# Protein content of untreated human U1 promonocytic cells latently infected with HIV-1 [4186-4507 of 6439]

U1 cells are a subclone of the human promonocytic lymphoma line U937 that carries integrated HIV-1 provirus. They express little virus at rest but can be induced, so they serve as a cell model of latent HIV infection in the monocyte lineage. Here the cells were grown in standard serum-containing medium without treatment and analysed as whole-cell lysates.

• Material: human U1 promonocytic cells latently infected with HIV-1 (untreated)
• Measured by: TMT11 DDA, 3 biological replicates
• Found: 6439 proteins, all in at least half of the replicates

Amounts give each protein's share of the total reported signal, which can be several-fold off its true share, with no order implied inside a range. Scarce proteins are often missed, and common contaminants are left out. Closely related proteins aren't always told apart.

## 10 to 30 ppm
Symbol	Protein
ACTR5	Actin-related protein 5
ACYP2	Acylphosphatase-2
ADAM17	Disintegrin and metalloproteinase domain-containing protein 17
ADARB1	Double-stranded RNA-specific editase 1
AGAP3	Arf-GAP with GTPase, ANK repeat and PH domain-containing protein 3
AHR	Aryl hydrocarbon receptor
ALG9	Alpha-1,2-mannosyltransferase ALG9
AP4M1	AP-4 complex subunit mu-1
AP5Z1	AP-5 complex subunit zeta-1
APOO	MICOS complex subunit MIC26
ARHGAP26	Rho GTPase-activating protein 26
ARID4B	AT-rich interactive domain-containing protein 4B
ARL8A	ADP-ribosylation factor-like protein 8A
ATF7IP	Activating transcription factor 7-interacting protein 1
ATG16L1	Autophagy-related protein 16-1
ATP5MJ	ATP synthase F(0) complex subunit j, mitochondrial
ATP6AP2	Renin receptor
BAG3	BAG family molecular chaperone regulator 3
BBX	HMG box transcription factor BBX
BCAP29	B-cell receptor-associated protein 29
BET1	BET1 homolog
BIRC5	Baculoviral IAP repeat-containing protein 5
BRD7	Bromodomain-containing protein 7
C15orf39	Uncharacterized protein C15orf39
C19orf25	UPF0449 protein C19orf25
C5orf22	UPF0489 protein C5orf22
C9orf40	Uncharacterized protein C9orf40
CACUL1	CDK2-associated and cullin domain-containing protein 1
CAMKK2	Calcium/calmodulin-dependent protein kinase kinase 2
CBX4	E3 SUMO-protein ligase CBX4
CCDC97	Coiled-coil domain-containing protein 97
CCP110	Centriolar coiled-coil protein of 110 kDa
CD180	CD180 antigen
CD37	Leukocyte antigen CD37
CD38	ADP-ribosyl cyclase/cyclic ADP-ribose hydrolase 1
CDC7	Cell division cycle 7-related protein kinase
CDCA7L	Cell division cycle-associated 7-like protein
CDK5RAP2	CDK5 regulatory subunit-associated protein 2
CENPO	Centromere protein O
CENPQ	Centromere protein Q
CEP76	Centrosomal protein of 76 kDa
CETN3	Centrin-3
CHLSN	Protein cholesin
CHURC1	Protein Churchill
CLASRP	CLK4-associating serine/arginine rich protein
CLEC2A	C-type lectin domain family 2 member A
CLN5	Bis(monoacylglycero)phosphate synthase CLN5
CLSPN	Claspin
CMIP	C-Maf-inducing protein
CNK3/IPCEF1	CNK3/IPCEF1 fusion protein
CNPY4	Protein canopy homolog 4
CNTRL	Centriolin
COA4	Cytochrome c oxidase assembly factor 4 homolog, mitochondrial
COG3	Conserved oligomeric Golgi complex subunit 3
COMMD3	COMM domain-containing protein 3
COX17	Cytochrome c oxidase copper chaperone
CRACR2A	EF-hand calcium-binding domain-containing protein 4B
CRAT	Carnitine O-acetyltransferase
CROCC2	Ciliary rootlet coiled-coil protein 2
CSNK1G3	Casein kinase I isoform gamma-3
CST3	Cystatin-C
CUX1	Homeobox protein cut-like 1
CYB5R4	Cytochrome b5 reductase 4
CYRIA	CYFIP-related Rac1 interactor A
DAD1	Dolichyl-diphosphooligosaccharide--protein glycosyltransferase subunit DAD1
DCTN5	Dynactin subunit 5
DDAH2	Putative hydrolase DDAH2
DENND1A	DENN domain-containing protein 1A
DENND1C	DENN domain-containing protein 1C
DENND2D	DENN domain-containing protein 2D
DENND4A	C-myc promoter-binding protein
DENND4C	DENN domain-containing protein 4C
DESI1	Desumoylating isopeptidase 1
DGKA	Diacylglycerol kinase alpha
DHTKD1	2-oxoadipate dehydrogenase complex component E1
DHX33	ATP-dependent RNA helicase DHX33
DIS3L	DIS3-like exonuclease 1
DNAH5	Dynein axonemal heavy chain 5
DNMBP	Dynamin-binding protein
DPH1	2-(3-amino-3-carboxypropyl)histidine synthase subunit 1
DRAP1	Dr1-associated corepressor
DTNBP1	Dysbindin
DYM	Dymeclin
E2F4	Transcription factor E2F4
ECM1	Extracellular matrix protein 1
EDEM3	ER degradation-enhancing alpha-mannosidase-like protein 3
EIF4E3	Eukaryotic translation initiation factor 4E type 3
EIF4EBP1	Eukaryotic translation initiation factor 4E-binding protein 1
ELMOD2	ELMO domain-containing protein 2
EPDR1	Mammalian ependymin-related protein 1
ERCC4	DNA repair endonuclease XPF
ESS2	Splicing factor ESS-2 homolog
ETS1	Protein C-ets-1
FAM118B	Protein FAM118B
FBXO30	F-box only protein 30
FBXO45	F-box/SPRY domain-containing protein 1
FBXO9	F-box only protein 9
FCGRT	IgG receptor FcRn large subunit p51
FGFR1OP2	FGFR1 oncogene partner 2
FNTB	Protein farnesyltransferase subunit beta
FUCA1	Tissue alpha-L-fucosidase
GALNS	N-acetylgalactosamine-6-sulfatase
GALNT1	Polypeptide N-acetylgalactosaminyltransferase 1
GATC	Glutamyl-tRNA(Gln) amidotransferase subunit C, mitochondrial
GCA	Grancalcin
GCAT	2-amino-3-ketobutyrate coenzyme A ligase, mitochondrial
GCC1	GRIP and coiled-coil domain-containing protein 1
GINS2	DNA replication complex GINS protein PSF2
GPAA1	GPI-anchor transamidase component GPAA1
GPN3	GPN-loop GTPase 3
GRPEL2	GrpE protein homolog 2, mitochondrial
GTPBP3	5-taurinomethyluridine-[tRNA] synthase subunit GTPB3, mitochondrial
GTSE1	G2 and S phase-expressed protein 1
GUF1	Translation factor GUF1, mitochondrial
GUK1	Guanylate kinase
HAO1	2-Hydroxyacid oxidase 1
HDAC6	Protein deacetylase HDAC6
HDAC7	Histone deacetylase 7
HECW1	E3 ubiquitin-protein ligase HECW1
HIGD2A	HIG1 domain family member 2A, mitochondrial
HIRA	Protein HIRA
HJURP	Holliday junction recognition protein
HNRNPLL	Heterogeneous nuclear ribonucleoprotein L-like
HSF1	Heat shock factor protein 1
HSPA13	Heat shock 70 kDa protein 13
HUS1	Checkpoint protein HUS1
IFRD2	Interferon-related developmental regulator 2
IL1RAP	Interleukin-1 receptor accessory protein
IL2RG	Cytokine receptor common subunit gamma
INTS15	Integrator complex subunit 15
ITGA6	Integrin alpha-6
ITPR2	Inositol 1,4,5-trisphosphate-gated calcium channel ITPR2
KBTBD2	Kelch repeat and BTB domain-containing protein 2
KIDINS220	Kinase D-interacting substrate of 220 kDa
KIF20A	Kinesin-like protein KIF20A
KLHDC4	Kelch domain-containing protein 4
LAMTOR2	Ragulator complex protein LAMTOR2
LIPA	Lysosomal acid lipase/cholesteryl ester hydrolase
LRCH3	DISP complex protein LRCH3
LRRC8D	Volume-regulated anion channel subunit LRRC8D
LRSAM1	E3 ubiquitin-protein ligase LRSAM1
LYST	Lysosomal-trafficking regulator
MAN2B2	Epididymis-specific alpha-mannosidase
MAP4K1	Mitogen-activated protein kinase kinase kinase kinase 1
MCAT	Malonyl-CoA-acyl carrier protein transacylase, mitochondrial
MCEE	Methylmalonyl-CoA epimerase, mitochondrial
MCM3AP	Germinal-center associated nuclear protein
MECP2	Methyl-CpG-binding protein 2
MED25	Mediator of RNA polymerase II transcription subunit 25
MED6	Mediator of RNA polymerase II transcription subunit 6
METAP1D	Methionine aminopeptidase 1D, mitochondrial
MICU1	Calcium uptake protein 1, mitochondrial
MICU2	Calcium uptake protein 2, mitochondrial
MIDEAS	Mitotic deacetylase-associated SANT domain protein
MKLN1	Muskelin
MLLT1	Protein ENL
MLST8	Target of rapamycin complex subunit LST8
MPC2	Mitochondrial pyruvate carrier 2
MPP7	MAGUK p55 subfamily member 7
MRPL16	Large ribosomal subunit protein uL16m
MRPL27	Large ribosomal subunit protein bL27m
MRPS16	Small ribosomal subunit protein bS16m
MRPS34	Small ribosomal subunit protein mS34
MTHFS	5-formyltetrahydrofolate cyclo-ligase
MTR	Methionine synthase
MTRES1	Mitochondrial transcription rescue factor 1
MVP	Major vault protein
NAA16	N-alpha-acetyltransferase 16, NatA auxiliary subunit
NAA20	N-alpha-acetyltransferase 20
NADSYN1	Glutamine-dependent NAD(+) synthetase
NDUFA3	NADH dehydrogenase [ubiquinone] 1 alpha subcomplex subunit 3
NDUFS5	NADH dehydrogenase [ubiquinone] iron-sulfur protein 5
NEK3	Serine/threonine-protein kinase Nek3
NEK7	Serine/threonine-protein kinase Nek7
NFATC2IP	NFATC2-interacting protein
NFRKB	Nuclear factor related to kappa-B-binding protein
NHSL2	NHS-like protein 2
NOP53	Ribosome biogenesis protein NOP53
NPEPL1	Probable aminopeptidase NPEPL1
NRBF2	Nuclear receptor-binding factor 2
NRGN	Neurogranin
NSD3	Histone-lysine N-methyltransferase NSD3
NUBP2	Cytosolic Fe-S cluster assembly factor NUBP2
NUDT16	U8 snoRNA-decapping enzyme
OIP5	Protein Mis18-beta
OS9	Protein OS-9
OSGEPL1	tRNA N6-adenosine threonylcarbamoyltransferase, mitochondrial
PAG1	Phosphoprotein associated with glycosphingolipid-enriched microdomains 1
PAXIP1	PAX-interacting protein 1
PCBP3	Poly(rC)-binding protein 3
PCIF1	mRNA (2'-O-methyladenosine-N(6)-)-methyltransferase
PCNT	Pericentrin
PDCL	Phosducin-like protein
PDPK1	3-phosphoinositide-dependent protein kinase 1
PDSS2	All trans-polyprenyl-diphosphate synthase PDSS2
PEX11B	Peroxisomal membrane protein 11B
PEX5	Peroxisomal targeting signal 1 receptor
PHC2	Polyhomeotic-like protein 2
PIBF1	Progesterone-induced-blocking factor 1
PIGBOS1	Protein PIGBOS1
PIGK	GPI-anchor transamidase
PIK3CB	Phosphatidylinositol 4,5-bisphosphate 3-kinase catalytic subunit beta isoform
PKN3	Serine/threonine-protein kinase N3
POLB	DNA polymerase beta
POLE2	DNA polymerase epsilon subunit 2
POLG	DNA polymerase subunit gamma-1
PPP1R35	Protein phosphatase 1 regulatory subunit 35
PPP2CB	Serine/threonine-protein phosphatase 2A catalytic subunit beta isoform
PPP2R5C	Serine/threonine-protein phosphatase 2A 56 kDa regulatory subunit gamma isoform
PRKCI	Protein kinase C iota type
PROCR	Endothelial protein C receptor
PRPF18	Pre-mRNA-splicing factor 18
PRRC2B	Protein PRRC2B
PSMG4	Proteasome assembly chaperone 4
PTCD1	Pentatricopeptide repeat-containing protein 1, mitochondrial
PYROXD1	Pyridine nucleotide-disulfide oxidoreductase domain-containing protein 1
QPCTL	Glutaminyl-peptide cyclotransferase-like protein
RAB20	Ras-related protein Rab-20
RANBP10	Ran-binding protein 10
RASA2	Ras GTPase-activating protein 2
RCOR3	REST corepressor 3
REEP4	Receptor expression-enhancing protein 4
RGS18	Regulator of G-protein signaling 18
RMI2	RecQ-mediated genome instability protein 2
RMND1	Required for meiotic nuclear division protein 1 homolog
RMND5A	E3 ubiquitin-protein transferase RMND5A
RNF25	E3 ubiquitin-protein ligase RNF25
RNF5	E3 ubiquitin-protein ligase RNF5
ROMO1	Reactive oxygen species modulator 1
RP9	Retinitis pigmentosa 9 protein
RPAIN	RPA-interacting protein
RPF1	Ribosome production factor 1
RPGR	X-linked retinitis pigmentosa GTPase regulator
RPL26L1	Ribosomal protein uL24-like
RPS6KB1	Ribosomal protein S6 kinase beta-1
RXRB	Retinoic acid receptor RXR-beta
SAP30	Histone deacetylase complex subunit SAP30
SCAMP4	Secretory carrier-associated membrane protein 4
SCARB1	Scavenger receptor class B member 1
SCO2	Protein SCO2 homolog, mitochondrial
SDE2	Splicing regulator SDE2
SEC24A	Protein transport protein Sec24A
SEC61G	Protein transport protein Sec61 subunit gamma
SENP1	Sentrin-specific protease 1
SEPTIN11	Septin-11
SEPTIN3	Neuronal-specific septin-3
SETD1A	Histone-lysine N-methyltransferase SETD1A
SETMAR	Histone-lysine N-methyltransferase SETMAR
SHARPIN	Sharpin
SIN3B	Paired amphipathic helix protein Sin3b
SLC12A9	Solute carrier family 12 member 9
SLC25A46	Mitochondrial outer membrane protein SLC25A46
SLC27A2	Long-chain fatty acid transport protein 2
SLC7A6OS	Probable RNA polymerase II nuclear localization protein SLC7A6OS
SMG5	Nonsense-mediated mRNA decay factor SMG5
SNIP1	Smad nuclear-interacting protein 1
SNRNP27	U4/U6.U5 small nuclear ribonucleoprotein 27 kDa protein
SP1	Transcription factor Sp1
SPG7	Mitochondrial inner membrane m-AAA protease component paraplegin
SPR	Sepiapterin reductase
SPRYD4	SPRY domain-containing protein 4
SSBP3	Single-stranded DNA-binding protein 3
STK17B	Serine/threonine-protein kinase 17B
STXBP2	Syntaxin-binding protein 2
STXBP5	Syntaxin-binding protein 5
SVIL	Supervillin
SYNGR2	Synaptogyrin-2
TAF4	Transcription initiation factor TFIID subunit 4
TAF7	Transcription initiation factor TFIID subunit 7
TAF9	Transcription initiation factor TFIID subunit 9
TCHP	Trichoplein keratin filament-binding protein
TERF2	Telomeric repeat-binding factor 2
TFB1M	Dimethyladenosine transferase 1, mitochondrial
TFEB	Transcription factor EB
TGFBRAP1	Transforming growth factor-beta receptor-associated protein 1
THEM4	Acyl-coenzyme A thioesterase THEM4
TIMM22	Mitochondrial import inner membrane translocase subunit Tim22
TIMM29	Mitochondrial import inner membrane translocase subunit Tim29
TLK1	Serine/threonine-protein kinase tousled-like 1
TMEM147	BOS complex subunit TMEM147
TMEM97	Sigma intracellular receptor 2
TMX4	Thioredoxin-related transmembrane protein 4
TNIK	TRAF2 and NCK-interacting protein kinase
TNRC6B	Trinucleotide repeat-containing gene 6B protein
TOP3B	DNA topoisomerase 3-beta-1
TPK1	Thiamine pyrophosphokinase 1
TPRKB	EKC/KEOPS complex subunit TPRKB
TRABD	TraB domain-containing protein
TRADD	Tumor necrosis factor receptor type 1-associated DEATH domain protein
TRAPPC2L	Trafficking protein particle complex subunit 2-like protein
TSC2	Tuberin
TSPAN14	Tetraspanin-14
TUBB3	Tubulin beta-3 chain
TUT1	Speckle targeted PIP5K1A-regulated poly(A) polymerase
TWF1	Twinfilin-1
UBR2	E3 ubiquitin-protein ligase UBR2
UFSP2	Ufm1-specific protease 2
UHRF2	E3 ubiquitin-protein ligase UHRF2
USF2	Upstream stimulatory factor 2
USP22	Ubiquitin carboxyl-terminal hydrolase 22
VMA12	Vacuolar ATPase assembly protein VMA12
VPS8	Vacuolar protein sorting-associated protein 8 homolog
WDR41	WD repeat-containing protein 41
WDR83	WD repeat domain-containing protein 83
WDR89	WD repeat-containing protein 89
WDSUB1	WD repeat, SAM and U-box domain-containing protein 1
XAGE1A	X antigen family member 1
XPC	DNA repair protein complementing XP-C cells
XXYLT1	Xyloside xylosyltransferase 1
XYLB	Xylulose kinase
YIPF5	Protein YIPF5
ZBTB7B	Zinc finger and BTB domain-containing protein 7B
ZDHHC3	Palmitoyltransferase ZDHHC3
ZDHHC5	Palmitoyltransferase ZDHHC5
ZFAND2B	AN1-type zinc finger protein 2B
ZFC3H1	Zinc finger C3H1 domain-containing protein
ZFP91	E3 ubiquitin-protein ligase ZFP91
ZFPL1	Zinc finger protein-like 1
ZKSCAN1	Zinc finger protein with KRAB and SCAN domains 1
ZMYM2	Zinc finger MYM-type protein 2
ZNF768	Zinc finger protein 768
ZNRF2	E3 ubiquitin-protein ligase ZNRF2